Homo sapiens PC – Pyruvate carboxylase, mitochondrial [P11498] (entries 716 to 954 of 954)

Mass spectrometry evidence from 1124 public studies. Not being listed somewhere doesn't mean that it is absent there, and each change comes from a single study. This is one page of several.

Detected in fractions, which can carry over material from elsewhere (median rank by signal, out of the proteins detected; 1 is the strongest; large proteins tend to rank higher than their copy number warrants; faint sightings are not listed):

  fibroblasts, nucleus: rank 1600 of 6600 (1 study)
  fibroblasts, nucleus (Homo sapiens with Murine respirovirus): rank 1700 of 6600 (1 study)
  cerebral cortex, microvessels: rank 1700 of 6100 (1 study)

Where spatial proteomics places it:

  mitochondrion: U2OS cells, NCI-H1975 cells, Flp-In 293 cells, MRC-5 cells, fibroblasts, liver, HEK293 cells, SGBS adipocytes, THP-1 cells, iNeurons, CFBE41o- cells, A549 cells

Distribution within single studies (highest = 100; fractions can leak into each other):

  liver cancer cell lines 100, thyroid cancer cells 69, upper aerodigestive tract cancer cell lines 67, prostate cancer cell lines 63, down to biliary tract cancer cell lines 17
  HCC1569 cells 100, SK-BR-3 cells 98, HCC1187 cells 81, HCC70 cells 79, down to HCC1954 cells 51
  HCC2157 cells 100, MDA-MB-231 cells 69, MDA-MB-453 cells 58, MDA-MB-468 cells 55, down to HCC1937 cells 38
  hepatocytes 100, Kupffer cells 5, hepatic stellate cells 2, liver sinusoidal endothelial cells 1
  HT-29 cells 100, induced pluripotent stem cells 30, RKO cells 9
  RS4;11 cells cell surface 100, KOPN-8 cells cell surface 76, TOM-1 cells cell surface 76, SEM cells cell surface 70, down to EBV B lymphoblastoid cells cell surface 28
  KG-1a cells 100, Kasumi-1 cells 56, SET-2 cells 54, OCI-AML3 cells 52, down to OCI-AML2 cells 3
  A375 cells 100, G-361 cells 61, RPMI-7951 cells 51, SH-4 cells 42, down to SK-MEL-3 cells 17
  Kasumi-9 cells 100, ALL-PO cells 98, DND-41 cells 92, 697 cells 90, down to HPB-ALL cells 29
  TT cells 100, KYSE-270 cells 61, SU.86.86 cells 53, COR-L24 cells 4
  fractions of trophectoderm stem cells: nanovesicles 100, whole 20
  CAL-33 cells 100, SK-N-AS cells 42, Jurkat cells 39, HEK293T cells 29
  adipocytes 100, white adipose tissue 59, stromal vascular fraction 24
  HEK293T cells 100, U2OS cells 86, RPE1 cells 57, HCT116 cells 42
  Huh7 cells 100, SNU-387 cells 78, Hep3B cells 29, HepG2 cells 24, down to SNU-182 cells 3
  NCI-H1975 cells 100, SK-MEL-2 cells 39, MCF7 cells 28, NCI-H2030 cells 26, down to A431 cells 11
  SW1990 cells 100, AsPC-1 cells 91, MIA PaCa-2 cells 61, PANC-1 cells 31, down to HPAC cells 12
  HepG2 cells 100, LNCaP cells 59, A549 cells 36, GAMG cells 33, down to RKO cells 3
  Huh7 cells 100, SNU-387 cells 77, Hep3B cells 29, HepG2 cells 24, down to SNU-182 cells 3
  NCI-H1437 cells culture medium 100, NCI-H1975 cells culture medium 34, NCI-H23 cells culture medium 16
  GIN31 cells 100, astrocytes 74, GIN28 cells 73, GIN8 cells 42
  CaOV3 cells 100, KURAMOCHI cells 89, SK-OV-3 cells 59, OVSAHO cells 38, down to JHOC-5 cells 9
  fractions of neural stem cells: cytosol 100, whole 85, nucleus 22
  MOLM-16 cells 100, K562 cells 89, NOMO-1 cells 14
  MDA-MB-231 cells 100, MCF10A cells 69, BT-549 cells 33
  terminal ileum 100, proximal colon 27, distal colon 23
  fractions of HEK293T cells: SEC61b-positive ER membrane vesicles 100, whole 99, microsomes 49
  fractions of MDA-MB-231 cells: motile vesicles 100, blebbisomes 35, small extracellular vesicles 8, large extracellular vesicles 6

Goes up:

  6 Gy irradiation (48 h) vs untreated, in PBRM1 knockout cells, in human 1BR3-hTERT immortalized fibroblasts: 1.7× (n=2)
  EBV infection (4 days) vs uninfected, in primary B cells isolated from human peripheral blood and cultured: 1.9× (n=3)
  EBV infection (7 days) vs uninfected, in primary B cells isolated from human peripheral blood and cultured: 2.2× (n=3)
  EBV infection (14 days) vs uninfected, in primary B cells isolated from human peripheral blood and cultured: 2.6× (n=3)
  EBV infection (28 days) vs uninfected, in primary B cells isolated from human peripheral blood and cultured: 1.8× (n=3)
  adipogenic differentiation (14 days) vs undifferentiated, in human bone marrow-derived mesenchymal stromal cells expanded in culture: 4× (n=5)
  PCM554 vs control, in human colon cancer epithelial cells in culture: 1.5× (n=3)
  cortical organoids (IDMA medium) vs undifferentiated iPSCs, in 10-week cortical organoids differentiated from human induced pluripotent stem cells vs human induced pluripotent stem cells (UCLiOO017-A-1 line): 2.4× (n=3)
  cortical organoids (BrainPhys medium) vs undifferentiated iPSCs, in 10-week cortical organoids differentiated from human induced pluripotent stem cells vs human induced pluripotent stem cells (UCLiOO017-A-1 line): 3.9× (n=3)
  Plasmax vs DMEM culture medium, in human CRL-1620 brain cancer cells: quantified only in Plasmax (n=3)
  30 days of differentiation vs undifferentiated stem cells, in human neocortex-derived neuroepithelial stem cell cultures: 3.2× (n=3)
  60 days of differentiation vs undifferentiated stem cells, in human neocortex-derived neuroepithelial stem cell cultures: 4.6× (n=3)
  90 days of differentiation vs undifferentiated stem cells, in human neocortex-derived neuroepithelial stem cell cultures: 5.8× (n=3)
  120 days of differentiation vs undifferentiated stem cells, in human neocortex-derived neuroepithelial stem cell cultures: 4.2× (n=2)
  rosiglitazone vs solvent control, in adipocytes differentiated in culture from stromal vascular fraction cells of human subcutaneous adipose tissue: 26× (n=7)
  embryoid bodies vs iPSCs, in embryoid bodies differentiated from human hi12 iPSCs vs human hi12 induced pluripotent stem cells: 1.4× (n=3)
  polychromatophilic stage vs late basophilic stage, in FACS-sorted erythroid cells from in vitro differentiation of human CD34+ hematopoietic stem and progenitor cells: 1.5× (n=4)
  active eosinophilic esophagitis vs controls without active disease, in esophageal biopsies from people: 2.4× (n=15)
  HSV-1 infection 72 h vs 0 h, in human gingival fibroblasts cultured in vitro: 1.5× (n=3)
  gefitinib-resistant HCC827/GR vs parental HCC827, in human HCC827 lung adenocarcinoma cells: 2.7× (n=3)
  chronic heat stress 39 °C for 4 days vs 37 °C, wild type, in human HEK293T cells: 1.6× (n=3)
  14 days on 3D PDMS scaffolds vs day 0, in CD34-positive hematopoietic stem cells from mobilized peripheral blood of healthy donors, expanded in vitro: 2.2× (n=4)
  day 11 vs day 7 of culture, in human hematopoietic stem cells cultured ex vivo: 8.1× (n=4)
  simvastatin (25 µM, 48 h) vs vehicle control, in human HepG2 cells: 2.2× (n=3, technical repeats)
  HCMV infection (72 h) vs mock, in wild-type cells, in human HFF-1 foreskin fibroblasts: 1.7× (n=4)
  HCMV infection (72 h) vs mock, in ZAP knockout cells, in human HFF-1 foreskin fibroblasts: 1.5× (n=4)
  Torin2 (24 h) vs DMSO, in human HMC3 microglial cells: 1.5× (n=3)
  PHD2 and GSTP1 double knockout vs control, in human HT29 colorectal cancer cells: 1.9× (n=3)
  MERS-CoV infection (24 h) vs mock, in human Huh7 hepatoma cells: 1.4× (n=3)
  induced hepatocytes vs iPSCs, both control, in induced hepatocytes differentiated from human iPSCs in culture vs human induced pluripotent stem cells: 9.4× (n=5)
  Ngn2-induced neurons (18 days) vs hiPSCs, in human hiPSC-derived Ngn2-induced neurons vs human hiPSCs: 1.9× (n=2)
  day 1 vs day 0 of neuronal differentiation, in H9 human embryonic stem cells differentiating into induced neurons by NGN2 induction: 1.7× (n=2)
  day 2 vs day 0 of neuronal differentiation, in H9 human embryonic stem cells differentiating into induced neurons by NGN2 induction: 3.9× (n=2)
  day 4 vs day 0 of neuronal differentiation, in H9 human embryonic stem cells differentiating into induced neurons by NGN2 induction: 4.3× (n=2)
  day 6 vs day 0 of neuronal differentiation, in H9 human embryonic stem cells differentiating into induced neurons by NGN2 induction: 4.1× (n=2); this study has 3 more such comparisons
  day 7 of neuronal induction vs undifferentiated iPSCs, in human iPSC-derived cells carrying doxycycline-inducible NGN2, cultured feeder-free: 2.9× (n=3)
  day 14 of neuronal induction vs undifferentiated iPSCs, in human iPSC-derived cells carrying doxycycline-inducible NGN2, cultured feeder-free: 3.2× (n=3)
  lesional vs non-lesional skin of psoriasis patients, in laser-microdissected inner epidermis (excluding stratum corneum) of human skin biopsies: 1.9× (n=8)
  lesional psoriasis skin vs healthy control skin, in laser-microdissected inner epidermis (excluding stratum corneum) of human skin biopsies: 2× (n=8)
  day 3 of neuronal differentiation vs undifferentiated iPSCs, in human KOLF2.1J iPSCs differentiated into neurons in culture: 3.5× (n=5)
  day 7 of neuronal differentiation vs undifferentiated iPSCs, in human KOLF2.1J iPSCs differentiated into neurons in culture: 3.5× (n=5)
  day 10 of neuronal differentiation vs undifferentiated iPSCs, in human KOLF2.1J iPSCs differentiated into neurons in culture: 2.8× (n=5)
  day 14 of neuronal differentiation vs undifferentiated iPSCs, in human KOLF2.1J iPSCs differentiated into neurons in culture: 2.5× (n=5); this study has 2 more such comparisons
  day 1 vs day 0 of doxycycline-induced NGN3 differentiation, in human NGN3-inducible iPSC-derived neurons (NGN3m line) differentiated in culture: 1.6× (n=3)
  day 3 vs day 0 of doxycycline-induced NGN3 differentiation, in human NGN3-inducible iPSC-derived neurons (NGN3m line) differentiated in culture: 1.9× (n=3)
  day 5 vs day 0 of doxycycline-induced NGN3 differentiation, in human NGN3-inducible iPSC-derived neurons (NGN3m line) differentiated in culture: 3.3× (n=3)
  day 5 vs day 3 of doxycycline-induced NGN3 differentiation, in human NGN3-inducible iPSC-derived neurons (NGN3m line) differentiated in culture: 1.7× (n=3)
  day 7 of differentiation vs day 0 iPSCs, in human Ff-I01 iPSCs differentiated into hepatocyte-like cells in 2D culture: 1.5× (n=3)
  day 9 of differentiation vs day 0 iPSCs, in human Ff-I01 iPSCs differentiated into hepatocyte-like cells in 2D culture: 1.7× (n=3)
  day 11 of differentiation vs day 0 iPSCs, in human Ff-I01 iPSCs differentiated into hepatocyte-like cells in 2D culture: 2.4× (n=3)
  day 13 of differentiation vs day 0 iPSCs, in human Ff-I01 iPSCs differentiated into hepatocyte-like cells in 2D culture: 5.4× (n=3); this study has 2 more such comparisons
  pitavastatin (24 h) vs DMSO, in BRAF-inhibitor resistant cells, in human K029A melanoma cells: 1.6× (n=3)
  pitavastatin (24 h) vs DMSO, in LacZ-expressing cells, in chronically BRAF-inhibitor adapted human K029A melanoma cells: 1.5× (n=3)
  50 µM forskolin (24 h) vs ethanol solvent control, in human KGN granulosa tumor cells: 1.6× (n=3)
  differentiation day 1 (24 h) vs proliferating myoblasts (day -1), in immortalized human KM155C25 skeletal muscle satellite cells: 1.6× (n=3)
  differentiation day 2 (48 h) vs proliferating myoblasts (day -1), in immortalized human KM155C25 skeletal muscle satellite cells: 1.8× (n=3)
  differentiation day 3 (72 h) vs proliferating myoblasts (day -1), in immortalized human KM155C25 skeletal muscle satellite cells: 1.9× (n=3)
  differentiation day 4 (96 h) vs proliferating myoblasts (day -1), in immortalized human KM155C25 skeletal muscle satellite cells: 2.1× (n=3)
  hepatocellular carcinoma vs intrahepatic cholangiocarcinoma on normal liver, in fresh-frozen tumour tissue from patients with liver or bile duct cancers: 2.3× (n=6)
  10 nM R1881 vs ethanol vehicle, in human LNCaP cells grown in charcoal-stripped serum medium: 1.7× (n=3)
  lung tumor vs normal tumor-adjacent tissue, in lung tissue of non-small cell lung cancer patients: 1.9× (n=25)
  CL1-5 cell line vs CL1-0 cell line, in membrane proteins from human lung adenocarcinoma cell lines: 12× (n=3)
  M1 macrophages vs monocytes, in monocyte-derived myeloid cells from healthy human blood donors vs monocytes from healthy human blood donors: 8.3× (n=3)
  M2 macrophages vs monocytes, in monocyte-derived myeloid cells from healthy human blood donors vs monocytes from healthy human blood donors: 8.1× (n=3)
  co-culture with neural progenitor cells vs spheroids alone, in human MCF-7 breast cancer cells FACS-sorted from 3D spheroids: 1.6× (n=4)
  cisplatin-resistant vs cisplatin-sensitive, in human MDA-MB-231 triple-negative breast cancer cells: 2× (n=3)
  cisplatin-resistant vs cisplatin-sensitive, in human MDA-MB-231 triple-negative breast cancer cells: 1.7× (n=3)
  palbociclib (7 days) vs DMSO, in serum-containing medium, in human MDA-MB-231 breast cancer cells: 2.1× (n=2)
  palbociclib (7 days) vs DMSO, serum-free medium for the last 24 h, in human MDA-MB-231 breast cancer cells: 1.9× (n=3)
  radioresistant vs parental (radiosensitive), in human MDA-MB-231 triple-negative breast cancer cells: 2.5× (n=3)
  PMA (96 h) vs untreated, in human MO3.13 oligodendroglial cell line: 1.5× (n=3)
  differentiation medium vs proliferation medium, in immortalized human skeletal muscle cells (7304.1 line) in differentiation medium vs immortalized human skeletal muscle cells (7304.1 line) in proliferation medium: 1.7× (n=3)
  doxycycline-induced CDS2 knockout vs DMSO vehicle, in human OMM2.5 uveal melanoma cells expressing Cas9 with a doxycycline-inducible CDS2 sgRNA: 1.4× (n=3)
  sotorasib plus JWJ-01-306 vs sotorasib alone (5 days), in human pancreatic ductal adenocarcinoma cells: 1.7× (n=3)
  day 59 duct-like organoids vs day 13 pancreatic progenitors, in pancreatic cells differentiated in vitro from human embryonic stem cell line HUES8: 1.4× (n=3)
  500 nM brequinar (7 days) vs DMSO, in human PaTu-8902 pancreatic cancer cells: 2.4× (n=3)
  5 uM brequinar (7 days) vs DMSO, in human PaTu-8902 pancreatic cancer cells: 1.8× (n=3)
  5 uM brequinar (24 h) vs DMSO, in human PaTu-8988T pancreatic cancer cells: 1.4× (n=3)
  day 8 vs day 0 of neuronal induction, 2D culture, in human ReNcell neural stem cells differentiated into neurons: 2× (n=2)
  day 18 vs day 0 of neuronal induction, 2D culture, in human ReNcell neural stem cells differentiated into neurons: 1.9× (n=2)
  day 8 vs day 0 of neuronal induction, 3D culture, in human ReNcell neural stem cells differentiated into neurons: 2.3× (n=2)
  day 18 vs day 0 of neuronal induction, 3D culture, in human ReNcell neural stem cells differentiated into neurons: 2.6× (n=2)
  long-term endurance training vs untrained, in men, in vastus lateralis skeletal muscle of adult men: 1.3× (n=9)
  2 days after wounding vs 1 day after wounding, in full-thickness skin biopsies from leg wounds of healthy older adults: 1.9× (n=14)
  7 days after wounding vs 1 day after wounding, in full-thickness skin biopsies from leg wounds of healthy older adults: 1.4× (n=14)
  acidic pH 6.4 vs pH 7.4, both in hypoxia, in human SW1222 colorectal cancer cells: 1.5× (n=3)
  SW620 vs SW480 cells, in human SW620 colorectal adenocarcinoma cells vs human SW480 colorectal adenocarcinoma cells: 1.4× (n=3)
  day 60 vs day 40, in intact dorsal forebrain-enriched telencephalic organoids grown from human H9 embryonic stem cells: 1.4× (n=3)
  PMA-differentiated M0 macrophages vs undifferentiated THP-1 monocytes, in PMA-differentiated human THP-1 macrophages vs human THP-1 cells: 18× (n=3)
  hTERT and SV40 large/small T immortalization vs parental cells, in human TIG-3 diploid fibroblasts: 2.2× (n=4)
  H2O2 (60 min) vs untreated, in chromatin fraction of human U2OS cells: 1.6× (n=4)

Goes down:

  long-term zinc treatment vs untreated, in human 22Rv1 prostate cancer cells: 1.7× (n=3)
  PeS-9 (4 µM, 48 h) vs DMSO vehicle, in human 22Rv1 prostate cancer cells: 1.9× (n=3)
  BRAF inhibitor-resistant vs sensitive A375 cells, in human A375 melanoma cells: 14× (n=3)
  c9+FTLD-TDP vs healthy control, in brain tissue from human donors: 3.7× (n=10)
  triple-negative breast tumor vs matched adjacent non-tumor tissue, in surgically resected breast tissue from patients with triple-negative breast cancer: 2.6× (n=9)
  BT-549 triple-negative breast cancer cells vs non-tumorigenic MCF-10A cells, in human BT-549 breast cancer cells vs human MCF-10A breast epithelial cells: 2× (n=9)
  3D culture vs 2D culture, in human C3A hepatocellular carcinoma cells: 1.5× (n=3)
  day 70 vs day 0 of differentiation, in human cerebral organoids derived from stem cells: 1.3× (n=4)
  Barrett's esophagus vs normal esophagus, in esophageal biopsies from humans: 11× (n=5)
  cerebral amyloid angiopathy vs non-demented controls (Braak 0-3), in frontal cortex tissue homogenates from human donors: 1.6× (n=5)
  indisulam (24 h) vs DMSO, in human HCT116 cells: 1.7× (n=6)
  COX6B1 knockout vs wild type, in human HEK293 cells: 1.7× (n=3)
  SDHA knockout vs control, in human HEK293 cells: 1.8× (n=3)
  MLN4924 (2 µM, 24 h) vs DMSO, in human HEK293T cells: 1.5× (n=3)
  HNF4A DNA-binding domain deletion vs wild type, at day 9, in hepatic progenitor cells (day 9 of differentiation) derived from human embryonic stem cells: 33× (n=4)
  HNF4A SUMO consensus motif mutant (K365R, D367A) vs wild type, at day 9, in hepatic progenitor cells (day 9 of differentiation) derived from human embryonic stem cells: 3.6× (n=4)
  NCGC-6782 (1 µM, 24 h) vs DMSO, in human HT-1080 cells: 1.6× (n=4)
  5 uM alpha-amanitin (24 h) vs DMSO control, in secretome (conditioned medium) of human Huh-7 cells: 2.3× (n=2)
  ulcer edge vs paired non-involved tissue, in ileal biopsies from patients with Crohn's disease: 1.6× (n=8)
  hydrogen peroxide (2 h, lysed 24 h later) vs untreated, in proliferative early-passage human IMR90 lung fibroblasts: 1.7× (n=3)
  Crohn's disease vs healthy control, in intestinal biopsies (ileum or colon) from newly diagnosed, treatment-naive patients and healthy controls: 2.1× (n=67)
  chronic BRAF-inhibitor resistant vs parental, both DMSO-treated, in human K029A melanoma cells: 1.4× (n=3)
  pitavastatin plus GGPP vs pitavastatin alone, in BRAF-inhibitor resistant cells, in human K029A melanoma cells: 1.6× (n=3)
  chromophobe renal cell carcinoma tumour vs adjacent healthy kidney tissue, in adjacent non-tumour kidney tissue from patients with chromophobe renal cell carcinoma: 37× (n=10)
  day 34 vs day 22 of differentiation, in kidney organoids differentiated from human induced pluripotent stem cells: 4.2× (n=3)
  hepatocellular carcinoma tumor vs adjacent non-tumor tissue, in liver tissue from patients with hepatocellular carcinoma: 2.3× (n=124)
  hepatocellular carcinoma tumor vs matched adjacent non-tumor tissue, in liver tissue of hepatocellular carcinoma patients: 6.1× (n=8)
  lymphocyte-rich hepatocellular carcinoma vs adjacent normal tissue, in formalin-fixed paraffin-embedded liver tissue from patients with hepatocellular carcinoma: 1.9× (n=13)
  severe alcohol-related hepatitis vs healthy liver, in RIPA-insoluble protein fraction of human liver tissue: 1.9× (n=11)
  day 15 of differentiation vs day 0, wild type, in human LUHMES cells differentiated towards neurons in culture: 2.4× (n=3)
  TGF-β1 (10 days) vs untreated, in human MCF10A cells: 1.8× (n=2)
  TR-57 (150 nM, 48 h) vs DMSO vehicle, in human MDA-MB-231 triple-negative breast cancer cells: 3.2× (n=11)
  formalin-fixed paraffin-embedded vs fresh frozen preservation, in WHO grade I meningioma tumour tissue from patients: 1.8× (n=8)
  interferon gamma (M1 polarisation) vs M-CSF-only control, in surface proteins of human monocyte-derived macrophages differentiated in culture from CD14+ blood monocytes: 3.7× (n=2)
  day 10 vs day 1 of differentiation, without IGF1, in primary human myotubes differentiated in culture from skeletal muscle myoblasts in serum-free medium: 1.6× (n=4)
  day 10 vs day 1 of differentiation, with IGF1, in primary human myotubes differentiated in culture from skeletal muscle myoblasts in serum-free medium: 1.7× (n=4)
  long-term zinc treatment vs untreated, in human PC-3 prostate cancer cells: 8× (n=3)
  PC3 prostate cancer cells vs benign RWPE-1 cells, both in MEM, in human PC3 prostate cancer cells vs human RWPE-1 benign prostate epithelial cells: 1.7× (n=3)
  signet ring carcinoma cells vs non-cancerous epithelial cells, in laser-microdissected cells from formalin-fixed prostate tissue of a patient with signet ring cell carcinoma: 8.1× (n=3)
  48 h after enzymatic dissociation vs undissociated monolayer, in human induced pluripotent stem cell-derived retinal pigment epithelium monolayers: 1.5× (n=3)
  TBC1D20 knockout vs wild type, in human RPE1 cells: 4.2× (n=3)
  10 µM TBBPA vs DMSO (8 days), in in vitro differentiated human SGBS adipocytes: 2× (n=4)
  10 µM TCBPA vs DMSO (8 days), in in vitro differentiated human SGBS adipocytes: 1.6× (n=4)
  differentiated vs undifferentiated, wild type, in human SH-SY5Y neuroblastoma cells: 1.5× (n=3)
  differentiation for 10 days vs undifferentiated, wild type, in human SH-SY5Y neuroblastoma cells: 1.5× (n=3)
  periprosthetic joint infection vs non-infectious arthroplasty failure, in sonicate fluid from arthroplasty components removed at revision surgery from people: 4.9× (n=24)
  hypoxia vs normoxia, both at pH 7.4, in human SW1222 colorectal cancer cells: 1.5× (n=3)
  c-Myc overexpression vs immortalized TS cells, in human TIG-3 diploid fibroblasts: 6× (n=4)
  severe obesity vs non-obese controls, in visceral abdominal adipose tissue of adults: 2.2× (n=16)

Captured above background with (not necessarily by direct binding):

  wild-type KRAS PhastID pull-down vs no-bait control, in PhastID proximity-labeling streptavidin pull-downs from human A549 cells: 23× (n=3)
  KRAS G12C PhastID pull-down vs no-bait control, in PhastID proximity-labeling streptavidin pull-downs from human A549 cells: 18× (n=3)
  KRAS G12D PhastID pull-down vs no-bait control, in PhastID proximity-labeling streptavidin pull-downs from human A549 cells: 21× (n=3)
  KRAS G12V PhastID pull-down vs no-bait control, in PhastID proximity-labeling streptavidin pull-downs from human A549 cells: 16× (n=3)
  3xFLAG-AMBRA1 pull-down vs 3xFLAG alone, in anti-FLAG pull-downs from human BT-12 atypical teratoid rhabdoid tumor cells: 2.1× (n=5)
  EIF4A2-BirA-FLAG BioID vs empty BirA-FLAG BioID, in human cells expressing BirA-FLAG fusion proteins, biotin-labelled proteins: 2.1× (n=2)
  EIF4A2-BirA-FLAG BioID vs EGFP-BirA-FLAG BioID, in human cells expressing BirA-FLAG fusion proteins, biotin-labelled proteins: 3.4× (n=2)
  modified AMANZI A RNA pull-down vs sense control RNA pull-down, in RNA pull-downs from nuclear extract of human cultured cells: 3.3× (n=3)
  unmodified AMANZI A RNA pull-down vs sense control RNA pull-down, in RNA pull-downs from nuclear extract of human cultured cells: 2.5× (n=3)
  AMANZI G RNA pull-down vs sense control RNA pull-down, in RNA pull-downs from nuclear extract of human cultured cells: 3.9× (n=3)
  PHB2-BirA*-Flag pull-down vs BirA*-Flag alone, in streptavidin pull-downs from human cultured cells expressing BirA*-Flag fusions: 8.5× (n=3)
  PIH1D1 BioID vs EGFP BioID, starvation, in streptavidin pull-downs of BioID-labelled proteins from human Flp-In T-REx 293 cells: 2.5× (n=3)
  METTL3-BirA* (C-terminal) pull-down vs NLS-BirA*, in streptavidin BioID pull-downs from human HEK293 T-REx Flp-In cells: 2.1× (n=4)
  EHMT2-BirA*Flag pull-down vs BirA*Flag alone, in streptavidin pull-downs from human HEK293 cells: 5.9× (n=3)
  C-terminal BirA-PAX3-FOXO1 proximity labelling vs BirA alone, in streptavidin pull-downs of biotinylated proteins from human HEK293T cells: 6.6× (n=4)
  TurboID-FOXD1 pull-down vs TurboID alone, in streptavidin pull-downs from human 293T cells expressing TurboID: 2.3× (n=3)
  TurboID-FOXL1 pull-down vs TurboID alone, in streptavidin pull-downs from human 293T cells expressing TurboID: 2.6× (n=3)
  TurboID-FOXN4 pull-down vs TurboID alone, in streptavidin pull-downs from human 293T cells expressing TurboID: 7.9× (n=3)
  TRMT112-BirA* pull-down vs BirA* alone, in BioID streptavidin pull-downs from human HEK293T cells: 3.5× (n=5)
  lysosomal APEX2 (LAMP1) vs cytosolic APEX2 (NES), in streptavidin pull-downs of APEX2-biotinylated proteins from human HEK293T cells: 6.9× (n=3)
  PRICKLE2 miniTurboID vs miniTurboID alone, in streptavidin pull-downs of biotinylated proteins from human HEK293 T-REx cells expressing miniTurboID-V5: 5.4× (n=5)
  HSP27 immunoprecipitation vs beads-only control, in anti-HSP27 immunoprecipitations from human LNCaP prostate cancer cells: 2.6× (n=3)
  IRE1β-FLAG pull-down vs control without transgene, in anti-FLAG pull-downs from human LS174T colon epithelial cells: 2.1× (n=3)
  BirA-TAZ pull-down vs BirA empty, in streptavidin BioID pull-downs from human LX-2 hepatic stellate cells: 4.1× (n=3)
  IFNAR1-TurboID vs Lyn11-GFP-TurboID, no IFN-α2, in streptavidin pull-downs of biotinylated proteins from human MRC-5/hTERT lung fibroblasts expressing TurboID fusions: 17× (n=2)
  IFNAR1-TurboID vs Lyn11-GFP-TurboID, both with IFN-α2 for 60 min, in streptavidin pull-downs of biotinylated proteins from human MRC-5/hTERT lung fibroblasts expressing TurboID fusions: 15× (n=3)
  IFNAR2-TurboID vs Lyn11-GFP-TurboID, no IFN-α2, in streptavidin pull-downs of biotinylated proteins from human MRC-5/hTERT lung fibroblasts expressing TurboID fusions: 4× (n=3)
  IFNAR2-TurboID vs Lyn11-GFP-TurboID, both with IFN-α2 for 20 min, in streptavidin pull-downs of biotinylated proteins from human MRC-5/hTERT lung fibroblasts expressing TurboID fusions: 4.5× (n=3); this study has 4 more such comparisons
  StcE E447D pull-down vs unenriched lysate, in StcE E447D mucin pull-downs from human OVCAR-3 ovarian cancer cell lysate vs human OVCAR-3 ovarian cancer cell lysate: 14× (n=3)
  HSP27 immunoprecipitation vs beads-only control, in anti-HSP27 immunoprecipitations from human PC-3 prostate cancer cells: 3.7× (n=3)
  3D spheres enriched for cancer stem cells vs adherent 2D culture, in primary high-grade serous ovarian cancer cells derived from patient ascites and cultured ex vivo: 2.1× (n=10)
  YFP-PML pull-down vs wild-type control pull-down, both untreated, in anti-GFP nanobody pull-downs from nuclear extracts of human U2OS cells: 2.9× (n=4)
  YFP-PML pull-down vs wild-type control pull-down, both treated with 1 uM arsenic for 2 h, in anti-GFP nanobody pull-downs from nuclear extracts of human U2OS cells: 3.8× (n=4)
  myc-BirA*-TLE1 proximity labelling vs myc-BirA* alone, in streptavidin pull-downs from human U2OS cells expressing myc-BirA* constructs: 2.4× (n=2)
  APEX2-ULK1-K46I vs APEX2 alone, both tethered to mitochondria, in APEX2 proximity-labelling streptavidin pull-downs from human U2OS Flp-In T-REx cells expressing mitochondria-anchored FRB-FIS1: 3.9× (n=3)
  MX2-TurboID fusion vs TurboID released from MX2 (T2A control), no interferon, in streptavidin pull-downs of biotinylated proteins from human U87-MG cells expressing doxycycline-induced MX2 constructs with TurboID: 3.7× (n=4)
  MX2-TurboID fusion vs TurboID released from MX2 (T2A control), both infected with HSV-1, in streptavidin pull-downs of biotinylated proteins from human U87-MG cells expressing doxycycline-induced MX2 constructs with TurboID: 3.6× (n=4)

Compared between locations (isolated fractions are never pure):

  primary adipocytes vs stromal vascular fraction, in Homo sapiens: 4.1× higher (n=7)
  density fraction 7 (mitochondria-enriched EVs) vs fraction 4 (endo-lysosomal-enriched EVs), in extracellular vesicles isolated by density gradient from postmortem brain tissue of individuals with Alzheimer's disease: 3.4× higher (n=8)
  density fraction 8 vs fraction 1, in extracellular vesicles isolated by density gradient from postmortem brain tissue of individuals with Alzheimer's disease: 12× higher (n=5)
  immune-enriched vs tumor-enriched cellular neighborhood, in archival FFPE triple-negative breast cancer tissue, laser-microdissected cellular neighborhoods: 3.9× lower (n=4)
  membrane/organelle fraction vs cytosol, resting cells, in Homo sapiens CD4+ T cells: 2.4× higher (n=3)
  isolated cerebral vessels vs bulk cortical tissue, in cortical brain tissue of healthy adult humans: 3.5× lower (n=4)
  cultured fibroblasts vs cultured keratinocytes, in Homo sapiens: 9.3× lower (n=5)
  immortalized HCMEC/D3 cells vs primary HBMVEC, in Homo sapiens: 2.1× higher (n=3)
  HCT116 vs HCT15 cells, both with BSA vehicle, in Homo sapiens: 2.7× lower (n=6)
  microsomes vs cell lysate, in human HEK293T cells expressing cleavable epitope-tagged REEP5: 2.6× lower (n=3)
  microsomes vs cell lysate, in human HEK293T cells expressing cleavable epitope-tagged SEC61b: 2.1× lower (n=3)
  hepatic stellate cells vs hepatocytes, in Homo sapiens: 49× lower (n=3)
  HepG2 cells vs PH5CH hepatocytes, in Homo sapiens: 3.6× higher (n=3)
  HT-29 cells vs iPSCs, in Homo sapiens: 3.3× higher (n=3)
  Huh-7 Lunet hepatoma cells vs HEK293 cells, in Homo sapiens: 16× higher (n=4)
  HUVECs vs iPSCs, in Homo sapiens: 2× lower (n=3)
  KURAMOCHI vs OVSAHO cells, in Homo sapiens: 2.3× higher (n=6)
  KURAMOCHI vs NIHOVCAR3 cells, in Homo sapiens: 3.3× higher (n=6)
  CD44-negative GLAST-negative oligodendrocyte-like cells vs CD44-positive GLAST-positive astrocyte-like cells, in sorted cells of the IDH1-mutant astrocytoma-derived line LGG275 after growth factor withdrawal: 2.3× lower (n=3)
  liver sinusoidal endothelial cells vs hepatocytes, in Homo sapiens: 110× lower (n=3)
  MCF-7 vs HEK293 cells, in Homo sapiens: 3.5× higher (n=3)
  MoVes vs small EVs, in extracellular vesicles from human MDA-MB-231 breast cancer cells: 13× higher (n=3)
  nucleus vs whole cell input, in human neural stem cells: 3.8× lower (n=4)
  nucleus vs cytosol, in human neural stem cells: 4.5× lower (n=4)
  islets vs exocrine tissue, non-pregnant, in Homo sapiens: 1.7× higher (n=6)
  RKO cells vs iPSCs, in Homo sapiens: 3.2× lower (n=3)
  RS4;11 B-ALL cells vs EBV B lymphoblastoid cells, in Homo sapiens cell surface: 3.4× higher (n=3)
  SCC-25 cells vs HSC-6 cells, in Homo sapiens: 3.5× higher (n=3)
  fibroblast-like synoviocytes vs mesenchymal stromal cells, in Homo sapiens: 2.2× lower (n=5)
  whole adipose tissue vs stromal vascular fraction, in Homo sapiens: 2.5× higher (n=7)